A0A1D5PRQ1 – Pseudouridine synthase in Gallus gallus

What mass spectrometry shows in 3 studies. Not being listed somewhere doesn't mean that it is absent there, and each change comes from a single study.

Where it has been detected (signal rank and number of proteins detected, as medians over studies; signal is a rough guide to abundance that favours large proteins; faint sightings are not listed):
• bursa of Fabricius (Gallus gallus with Reticuloendotheliosis virus) | #2400 of 5600 (1 study)
• midbrain | #2900 of 5800 (1 study)
• chondrogenic micromass culture | #3400 of 5900 (1 study)

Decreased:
• day 15 vs day 1 of chondrogenic culture — chondrogenic micromass cultures from chicken embryonic limb bud chondroprogenitor cells — 2× (n=3)